# Tropomodulin-1 (TMOD1) in Sus scrofa

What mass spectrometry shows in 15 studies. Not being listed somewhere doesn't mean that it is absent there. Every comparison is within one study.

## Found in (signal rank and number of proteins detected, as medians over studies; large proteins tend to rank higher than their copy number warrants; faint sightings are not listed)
• right ventricle; #180 of 5000 (1 study)
• left ventricle; #210 of 5000 (1 study)
• right atrium; #300 of 5200 (1 study)
• left atrium; #320 of 5200 (1 study)
• heart; #370 of 2400 (1 study)
• fermented sausage (Sus scrofa with Lactococcus lactis); #340 of 1900 (1 study)
• skeletal muscle; #350 of 1900 (2 studies, 330 to 360)
• heart left ventricle; #410 of 2400 (2 studies, 240 to 590)
• caudate nucleus; #720 of 5100 (1 study)
• longissimus dorsi muscle; #780 of 5100 (1 study)
• cerebral cortex; #880 of 4600 (1 study)
• blood plasma; #440 of 1000 (1 study)
• lung; #1000 of 4200 (2 studies, 860 to 1200)
• lung lower lobe; #1200 of 3200 (1 study)
• lung upper lobe; #1200 of 2900 (1 study)
• pancreas; #3400 of 6500 (2 studies, 2800 to 4100)
• pituitary gland; #4000 of 6400 (1 study)

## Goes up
• 6 months vs 0 months old, large-body Lijiang pigs [longissimus dorsi muscle of large-body Lijiang pigs]: 3.6-fold (n=3)
• 6 months vs 0 months old, small-body Lijiang pigs [longissimus dorsi muscle of small-body Lijiang pigs]: 2.8-fold (n=3)